# PDF1 – Protodermal factor 1, Arabidopsis thaliana

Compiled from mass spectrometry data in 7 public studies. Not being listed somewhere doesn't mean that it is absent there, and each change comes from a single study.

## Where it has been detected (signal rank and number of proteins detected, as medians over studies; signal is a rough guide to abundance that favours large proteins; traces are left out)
seed	#2100 of 7800 (1 study)
seedling	#2800 of 5900 (2 studies, 1600 to 4000)
dry seed	#2000 of 2800 (1 study)
leaf	#2900 of 4300 (1 study)
whole plant	#5700 of 10000 (1 study)

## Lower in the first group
whole seedlings of Arabidopsis thaliana Col-0 grown 3 days in the dark | 24 h white light vs 0 h (etiolated) | 1.6× (n=3)
whole seedlings of Arabidopsis thaliana Col-0 grown 3 days in the dark | 48 h white light vs 0 h (etiolated) | 2× (n=3)
whole seedlings of Arabidopsis thaliana Col-0 grown 3 days in the dark | 72 h white light vs 0 h (etiolated) | 2.7× (n=3)
whole seedlings of Arabidopsis thaliana Col-0 grown 3 days in the dark | 96 h white light vs 0 h (etiolated) | 3× (n=3)
seedlings of Arabidopsis thaliana Col-0 | 150 mM NaCl for 2 days vs untreated, in Col-0 | 5.2× (n=3)